Title: I79_004135, 60S ribosomal protein L21, Cricetulus griseus [G3H1V1]

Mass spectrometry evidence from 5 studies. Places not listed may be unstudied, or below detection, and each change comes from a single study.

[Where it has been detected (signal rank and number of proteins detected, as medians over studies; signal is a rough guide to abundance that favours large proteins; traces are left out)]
• V79 cells  #490 of 2200 (1 study)
• CHO-K1GS cells  #1000 of 4700 (1 study)
• CHO-K1 cells  #1100 of 4400 (3 studies, 330 to 1800)

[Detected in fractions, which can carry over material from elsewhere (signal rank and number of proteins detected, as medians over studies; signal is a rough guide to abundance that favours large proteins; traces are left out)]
• CHO cells, subcellular fractions pooled  #290 of 4600 (1 study)